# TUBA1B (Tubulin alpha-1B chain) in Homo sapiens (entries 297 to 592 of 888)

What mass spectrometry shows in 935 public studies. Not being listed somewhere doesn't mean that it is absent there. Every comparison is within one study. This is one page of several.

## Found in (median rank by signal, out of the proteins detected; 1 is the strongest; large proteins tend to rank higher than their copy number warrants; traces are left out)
RERF-LC-KJ cells  #32 of 3300 (1 study)
gastric tumor tissue immune cells  #23 of 1600 (1 study)
kidney  #29 of 2400 (4 studies, 20 to 140)
JJN-3 cells  #54 of 8400 (1 study)
LM3 cells  #43 of 5300 (1 study)
gastric tumor tissue  #23 of 1500 (1 study)
HSC-6 cells  #34 of 3200 (1 study)
kidney cortex  #47 of 6200 (1 study)
LNCaP-abl cells  #26 of 1900 (1 study)
colon  #36 of 3500 (6 studies, 12 to 310)
oral squamous cell carcinoma tissue  #25 of 1700 (1 study)
embryo  #21 of 1200 (1 study)
3D intestinal model  #20 of 1100 (1 study)
A549-ACE2 cells (Homo sapiens with Severe acute respiratory syndrome coronavirus 2)  #45 of 5400 (2 studies, 12 to 78)
naive T cells  #45 of 5400 (1 study)
memory T cells  #46 of 5500 (1 study)
high-grade glioma  #36 of 3500 (2 studies, 10 to 63)
cytotrophoblast progenitor cells  #34 of 2900 (1 study)
low-density neutrophils  #36 of 3200 (1 study)
glioblastoma  #38 of 3600 (3 studies, 8 to 560)
AC16 cells (Homo sapiens with Severe acute respiratory syndrome coronavirus 2)  #42 of 4400 (1 study)
epidermal keratinocytes  #23 of 1300 (1 study)
breast cell lines  #31 of 2300 (1 study)
peripheral blood AML blasts  #48 of 5500 (1 study)
NCM460 cells  #24 of 1300 (1 study)
HK-2 cells  #44 of 4600 (2 studies, 20 to 69)
BxPC-3 cells  #24 of 1300 (2 studies, 9 to 40)
skin-derived mast cells  #43 of 4100 (1 study)
olfactory bulb  #36 of 2700 (1 study)
A549-ACE2 cells  #52 of 5400 (2 studies, 12 to 91)
HFFF2 cells (Homo sapiens with Human betaherpesvirus 5)  #58 of 6800 (1 study)
lung fibroblasts on scaffold  #14 of 390 (1 study)
colorectal adenoma  #52 of 5200 (2 studies, 38 to 66)
HFFF2 cells  #59 of 6700 (1 study)
femoral artery  #45 of 3600 (1 study)
2-cell embryo  #59 of 6100 (1 study)
germinal vesicle oocytes  #59 of 6000 (1 study)
umbilical cord blood  #36 of 2200 (1 study)
articular chondrocytes  #21 of 730 (1 study)
MSTO-211H spheroids  #15 of 360 (1 study)
CD4+ CAR-T cells  #58 of 5100 (1 study)
sural nerve  #25 of 920 (1 study)
H460 cells  #45 of 3000 (1 study)
menstrual blood-derived mesenchymal stem cells  #30 of 1300 (1 study)
heart  #56 of 4200 (3 studies, 39 to 93)
BEAS-2B cells  #36 of 1700 (2 studies, 11 to 61)
reticulocytes  #31 of 1200 (1 study)
tubulointerstitium  #33 of 1300 (1 study)
jejunal enterocytes  #73 of 6200 (1 study)
thoracic aorta  #77 of 6800 (1 study)
maternal-fetal contact region  #33 of 1200 (1 study)
lens  #30 of 980 (1 study)
glomerulus  #33 of 1200 (4 studies, 28 to 67)
skeletal muscle myotubes  #57 of 3400 (2 studies, 33 to 81)
visceral adipose tissue  #47 of 2300 (3 studies, 44 to 51)
gastric tumor stroma  #39 of 1500 (1 study)
substantia nigra  #40 of 1600 (3 studies, 2 to 58)
NUGC-4 cells  #49 of 2300 (1 study)
UM-UC-3 cells  #66 of 4100 (2 studies, 12 to 120)
subcutaneous adipose tissue  #58 of 3100 (4 studies, 49 to 170)
occipital artery  #67 of 4200 (1 study)
nasal mucosa  #31 of 860 (1 study)
endothelial cells  #70 of 4300 (1 study)
blood neutrophils  #63 of 3500 (4 studies, 56 to 120)
AMO-1 cells  #55 of 2600 (1 study)
placenta  #43 of 1600 (1 study)
Flp-In T-REx 293 cells  #99 of 8300 (1 study)
ascending colon  #52 of 2300 (1 study)
liver  #77 of 4800 (15 studies, middle half 60 to 110)
left atrium  #81 of 5300 (1 study)
metastatic tumor  #51 of 2100 (1 study)
intestinal organoids  #39 of 1200 (2 studies, 9 to 69)
A549 cells (Homo sapiens with Influenza A virus)  #83 of 5100 (2 studies, 28 to 140)
HEK293T cells (Homo sapiens with Severe acute respiratory syndrome coronavirus 2)  #85 of 5200 (1 study)
iPSC-derived neurons  #88 of 5600 (2 studies, 28 to 150)
A549-ACE2 cells (Homo sapiens with Severe acute respiratory syndrome-related coronavirus)  #90 of 5700 (1 study)
RMG-1 cells  #61 of 2500 (1 study)
CuFi-5 cells  #74 of 3700 (1 study)
dermal interstitial fluid  #45 of 1300 (1 study)
renal proximal tubular epithelial cells  #110 of 7500 (1 study)
air-liquid interface bronchial epithelial cultures (Homo sapiens with Rhinovirus C)  #56 of 1900 (1 study)
renal proximal tubular epithelial cells (Homo sapiens with BK polyomavirus)  #110 of 7500 (1 study)
internal thoracic artery endothelial cells  #71 of 3000 (1 study)
chorionic villi  #36 of 770 (1 study)
leukocytes  #39 of 880 (1 study)
Huh7 cells (Homo sapiens with Zika virus)  #56 of 1800 (1 study)
Huh7 cells (Homo sapiens with Poliovirus)  #57 of 1800 (1 study)
SEM cells  #120 of 8100 (1 study)
MKL-1 cells (Homo sapiens with Merkel cell polyomavirus)  #86 of 3900 (1 study)
CD4+ T cells  #87 of 4000 (2 studies, 60 to 110)
pancreatic cancer cell lines  #82 of 3500 (1 study)
cerebral thrombus  #32 of 530 (1 study)
SCC-25 cells  #80 of 3300 (1 study)
umbilical artery  #32 of 500 (1 study)
prostate  #39 of 720 (3 studies, 31 to 100)
myospheres  #72 of 2500 (1 study)
hepatocyte spheroids  #86 of 3400 (2 studies, 43 to 130)
LN-18 cells  #71 of 2300 (1 study)
LN-229 cells  #66 of 2000 (2 studies, 8 to 120)
endometrial organoids  #49 of 1100 (1 study)
bone marrow stromal stem cells  #93 of 3700 (1 study)
epidermis  #46 of 820 (4 studies, 27 to 250)
craniopharyngioma  #97 of 3600 (1 study)
medulla-derived Silk-Ovarioids  #39 of 580 (1 study)
right atrial appendage  #100 of 3900 (1 study)
carotid atherosclerotic plaque  #67 of 1600 (1 study)
esophagus  #78 of 2100 (3 studies, 66 to 200)
vertebral bone marrow  #47 of 760 (1 study)
HEK293T cells (Homo sapiens with Human immunodeficiency virus 2)  #49 of 820 (1 study)
cartilage  #43 of 620 (1 study)
left ventricle  #120 of 5000 (3 studies, 72 to 880)
cerebral organoids  #120 of 4400 (4 studies, 1 to 380)
urothelial cells  #160 of 7500 (1 study)
peritoneum  #34 of 320 (1 study)
SU-DIPGXIII cells  #97 of 2600 (1 study)
urothelial cells (Homo sapiens with BK polyomavirus)  #160 of 7500 (1 study)
hepatocytes  #120 of 4100 (5 studies, 110 to 740)
tumor interstitial fluid  #93 of 2200 (1 study)
HEK293T cells (Homo sapiens with Human immunodeficiency virus 1)  #56 of 800 (1 study)
urinary bladder  #140 of 4600 (1 study)
neutrophils  #110 of 3100 (4 studies, 76 to 410)
abdominal aorta  #49 of 600 (1 study)
pancreatic stellate cells  #72 of 1300 (1 study)
skin  #59 of 860 (10 studies, middle half 41 to 65)
coronary artery endothelial cells  #110 of 2600 (2 studies, 73 to 150)
primary hepatocytes  #140 of 3800 (2 studies, 120 to 150)
spleen  #130 of 3200 (1 study)
HBLAK cells  #120 of 2400 (1 study)
HCCLM3 cells  #180 of 5800 (1 study)
hair shaft  #41 of 280 (2 studies, 24 to 58)
heart left ventricle  #120 of 2200 (2 studies, 74 to 160)
22Rv1 cells  #180 of 5100 (5 studies, 9 to 1800)
sputum  #110 of 1800 (3 studies, 100 to 170)
cortex-derived Silk-Ovarioids  #61 of 580 (1 study)
skin fibroblasts  #160 of 4100 (4 studies, 6 to 430)
lung airway cells  #100 of 1500 (1 study)
THP-1 macrophages  #120 of 2200 (4 studies, 24 to 720)
bile duct  #80 of 880 (1 study)
diffuse intrinsic pontine glioma cells  #140 of 2600 (1 study)
PC-3 and PC-3M cells  #140 of 2600 (1 study)
Huh7 cells (Homo sapiens with Dengue virus)  #120 of 1800 (1 study)
cortical organoids  #170 of 3600 (2 studies, 3 to 340)
PeTa cells  #180 of 3700 (1 study)
sonicate fluid  #160 of 2700 (1 study)
sperm  #180 of 3600 (4 studies, 28 to 1700)
right ventricle myocardium  #160 of 2600 (1 study)
left ventricle myocardium  #160 of 2700 (1 study)
tear fluid and conjunctival cells  #100 of 1100 (1 study)
saliva (microbial community with Homo sapiens)  #110 of 1100 (1 study)
CD3+ T cells  #180 of 3100 (1 study)
WaGa cells (Homo sapiens with Merkel cell polyomavirus)  #210 of 4000 (1 study)
epiretinal membrane  #110 of 1200 (1 study)
mammary epithelial and breast cancer cell lines  #220 of 4300 (1 study)
cervix  #73 of 460 (1 study)
HMEC-1 cells  #200 of 3300 (1 study)
T24 cells  #280 of 6400 (2 studies, 7 to 550)
SK-BR-3 cells  #240 of 4500 (2 studies, 8 to 470)
MCF7-TR cells  #130 of 1300 (1 study)
exhaled breath condensate (Homo sapiens with Mycobacterium tuberculosis)  #58 of 240 (1 study)
RC-K8 cells  #330 of 7800 (1 study)
outer annulus fibrosus  #150 of 1500 (1 study)
lymphoblastoid cells  #230 of 3600 (2 studies, 16 to 440)
skeletal muscle  #180 of 2100 (11 studies, middle half 120 to 620)
prostate cancer cells  #170 of 2000 (3 studies, 42 to 960)
H1944 cells  #210 of 2700 (1 study)
MO3.13 cells  #180 of 1800 (4 studies, 5 to 920)
liver sinusoidal endothelial cells  #350 of 6800 (1 study)
articular cartilage  #100 of 560 (2 studies, 99 to 100)
iris  #220 of 2800 (1 study)
skeletal muscle fibers  #200 of 2000 (6 studies, 93 to 850)
H4 neuroglioma cells  #260 of 3500 (1 study)
organotypic epidermis  #380 of 6700 (1 study)
coronary artery  #140 of 880 (1 study)
HLE-B3 cells  #320 of 4600 (1 study)
ventricular zone  #240 of 2600 (1 study)
bile  #220 of 2000 (2 studies, 140 to 300)
pancreas  #290 of 3300 (2 studies, 49 to 530)
nasopharyngeal swab (Homo sapiens with Severe acute respiratory syndrome coronavirus 2)  #52 of 100 (1 study)
intestine  #250 of 2400 (2 studies, 56 to 450)
hepatic stellate cells  #430 of 6400 (1 study)
peripheral blood mononuclear cells  #440 of 6500 (2 studies, 27 to 850)
NCI-H1568 cells  #480 of 7200 (1 study)
tear fluid  #120 of 420 (3 studies, 71 to 160)
NB1 cells  #580 of 8300 (2 studies, 6 to 1200)
NP/inner annulus fibrosus  #210 of 990 (1 study)
inner annulus fibrosus  #210 of 970 (1 study)
subplate  #200 of 830 (1 study)
inner limiting membrane  #180 of 670 (1 study)
nucleus pulposus  #210 of 830 (1 study)
saliva  #160 of 470 (5 studies, 94 to 350)
breast  #320 of 1900 (2 studies, 48 to 600)
cardiac fibroblasts  #380 of 2400 (1 study)
HCA2 fibroblasts  #350 of 2000 (1 study)
colorectal cancer organoids  #640 of 6400 (1 study)
right atrium  #580 of 5200 (2 studies, 91 to 1100)
feces  #200 of 610 (1 study)
nasal epithelium ALI culture  #560 of 4300 (1 study)
iPSC-derived podocytes  #530 of 3400 (1 study)
aortic endothelial cells  #570 of 3700 (1 study)
nasal epithelium ALI culture (Homo sapiens with Severe acute respiratory syndrome coronavirus 2)  #620 of 4300 (1 study)
lymph node perfusate  #370 of 1500 (1 study)
HCC38 cells  #300 of 960 (1 study)
striatum  #290 of 840 (1 study)
lateral ganglionic eminence  #280 of 770 (1 study)
dermis  #430 of 1800 (2 studies, 59 to 790)
blood plasma  #240 of 560 (5 studies, 190 to 400)
pluripotent stem cell-derived neurons  #680 of 4100 (1 study)
iPSC-derived astrocytes  #830 of 6000 (2 studies, 13 to 1600)
uterosacral ligament  #320 of 870 (1 study)
colon submucosa/wall  #600 of 3000 (1 study)
cortical plate  #580 of 2600 (1 study)
thrombus  #410 of 1200 (1 study)
medial ganglionic eminence  #330 of 760 (1 study)
naive pluripotent stem cells  #820 of 4300 (1 study)
ovarian tumor  #1000 of 6800 (2 studies, 220 to 1900)
neuroblastoma cells  #610 of 2300 (2 studies, 11 to 1200)
cerebellar white matter  #380 of 890 (1 study)
midbrain organoids  #1000 of 6300 (1 study)
spinal cord  #380 of 820 (1 study)
A-498 cells  #1200 of 7400 (1 study)
liver spheroids  #510 of 1300 (1 study)
soleus muscle  #1100 of 5800 (1 study)
Hs 578T cells  #1200 of 5800 (1 study)
iPSC-derived dopaminergic neurons  #1400 of 8800 (1 study)
urine  #740 of 2200 (3 studies, 170 to 1300)
differentiated neural progenitor cells  #1400 of 5900 (1 study)
wound fluid  #520 of 750 (1 study)
oocytes  #880 of 1900 (1 study)
CHP-212 cells  #1100 of 1900 (1 study)
cartilage chondrocytes  #1500 of 3100 (1 study)
pancreatic cancer cells  #2100 of 4000 (1 study)
iPSC-derived cortical neurons  #2500 of 4600 (1 study)
BT40 cells  #3000 of 4600 (1 study)
CD8+ CAR-T cells  #4000 of 6400 (1 study)
embryoid bodies  #4700 of 7200 (1 study)

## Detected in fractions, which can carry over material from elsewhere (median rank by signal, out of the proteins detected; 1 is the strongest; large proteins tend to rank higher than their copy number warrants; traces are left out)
myoblasts, membranes  #1 of 3000 (1 study)
fetal cortex cerebroids, insoluble extracellular matrix fraction  #1 of 2500 (1 study)
HT-1197 cells, amyloid fraction  #1 of 1500 (1 study)
RT4 cells, amyloid fraction  #1 of 1300 (1 study)
rhabdomyosarcoma cells, membranes  #2 of 4500 (1 study)
SHEP21N cells, membranes  #2 of 3200 (1 study)
KE-37 cells, centrosomes  #2 of 3000 (1 study)
fetal cortex cerebroids, soluble ECM fraction  #2 of 2800 (1 study)
parietal cortex, extracellular matrix  #1 of 590 (1 study)
BEL-1 cells, cell surface  #2 of 2300 (1 study)
NB-EBC1 cells, plasma membrane  #3 of 5000 (1 study)
NBL-S cells, plasma membrane  #3 of 4800 (1 study)
neuroblastoma xenograft, plasma membrane  #3 of 4300 (1 study)
middle frontal gyrus, membranes  #2 of 1700 (1 study)
K562 cells, lysosomal insoluble fraction  #3 of 3600 (1 study)
SH-SY5Y cells, plasma membrane  #4 of 4600 (1 study)
HEK293T cells, FUS droplets  #3 of 2400 (1 study)
MDA-MB-231 cells, cytosol  #4 of 4200 (1 study)
KOPN-8 cells, cell surface  #3 of 2100 (1 study)
NGP cells, plasma membrane  #5 of 5500 (1 study)
cerebral cortex, microvessels  #6 of 6100 (1 study)
RS4;11 cells, cell surface  #4 of 2600 (1 study)
BV-173 cells, cell surface  #4 of 2500 (1 study)
naive pluripotent stem cells, chromatin  #6 of 5600 (1 study)
IMR-5 cells, plasma membrane  #6 of 4500 (1 study)
hippocampus, extracellular matrix  #2 of 500 (1 study)
NLF cells, plasma membrane  #6 of 4300 (1 study)
U2OS cells, SDS-insoluble fraction  #3 of 1000 (1 study)
fetal cortex cerebroids, cellular CHAPS-soluble fraction  #5 of 2700 (1 study)
RPMI 8226 cells, cell surface  #6 of 2900 (2 studies, 4 to 7)
Kelly cells, plasma membrane  #6 of 3400 (1 study)
AC16 cells, extracellular vesicles  #5 of 2000 (1 study)
EBV B lymphoblastoid cells, cell surface  #6 of 2700 (1 study)
KG-1a cells, SMA-resistant membranes  #6 of 2700 (1 study)
U2OS cells, microtubule-enriched residue  #7 of 2800 (1 study)
trophectoderm stem cells, nanovesicles  #6 of 2100 (1 study)
caudate nucleus, extracellular vesicles  #4 of 840 (1 study)
prefrontal cortex, extracellular vesicles  #4 of 820 (1 study)
ARH-77 cells, cell surface  #7 of 2500 (1 study)
SK-N-BE(2)-C cells, plasma membrane  #10 of 4900 (1 study)
SEM cells, cell surface  #7 of 2400 (1 study)
apoptotic bodies, extracellular vesicles  #7 of 2200 (1 study)
MOLM-14 cells, extracellular vesicles  #8 of 2800 (1 study)
MRC-5 cells, membranes  #6 of 1800 (2 studies, 1 to 12)
prefrontal cortex, large extracellular vesicles  #5 of 1100 (1 study)
brain, sarkosyl-insoluble fraction  #8 of 2500 (1 study)
MDA-MB-231 cells, nucleus  #11 of 4600 (1 study)
L363 cells, cell surface  #9 of 3000 (1 study)
REH cells, cell surface  #8 of 2300 (1 study)
MDA-MB-231 cells, exosomes  #4 of 530 (1 study)
16HBE14o- cells, microvesicles (Homo sapiens with Mycobacteroides abscessus)  #12 of 4500 (1 study)
TOM-1 cells, cell surface  #9 of 2300 (1 study)
16HBE14o- cells, microvesicles  #12 of 3800 (1 study)
LAPC-4 cells, extracellular vesicles  #15 of 5600 (1 study)
MEG-01 cells, secretome  #10 of 2300 (1 study)
U2OS cells, mitochondria-enriched membranes  #14 of 3900 (1 study)
OMM2.5 cells, extracellular vesicles  #9 of 1600 (1 study)
virions (Zaire ebolavirus with Homo sapiens)  #13 of 3300 (1 study)
fibroblasts, mitochondria-enriched membranes  #13 of 3100 (1 study)
CD8+ T cell blasts, extracellular vesicles  #2 of 71 (1 study)
hippocampus, extracellular vesicles  #7 of 870 (1 study)